## mri1 (Methylthioribose-1-phosphate isomerase) in Danio rerio [A9JRE2]

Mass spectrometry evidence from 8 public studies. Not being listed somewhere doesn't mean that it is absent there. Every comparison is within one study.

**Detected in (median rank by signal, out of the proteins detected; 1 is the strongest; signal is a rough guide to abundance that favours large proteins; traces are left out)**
larva	no. 730 of 6000 (1 study)
embryo	no. 970 of 7700 (1 study)
brain	no. 410 of 800 (1 study)
atrium	no. 1500 of 5300 (1 study)
ventricle	no. 1600 of 5000 (1 study)
liver	no. 2000 of 5200 (1 study)
PAC2 cells	no. 2600 of 6400 (1 study)
sperm	no. 2600 of 4700 (1 study)
larval trunk	no. 3400 of 5700 (1 study)

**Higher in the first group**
day 28 (late stationary phase) vs day 4 (early exponential phase), in zebrafish PAC2 embryonic cell line cultured cells: 2.1x (n=3)
day 18 (early stationary phase) vs day 7 (mid-exponential phase), in zebrafish PAC2 embryonic cell line cultured cells: 1.6x (n=3)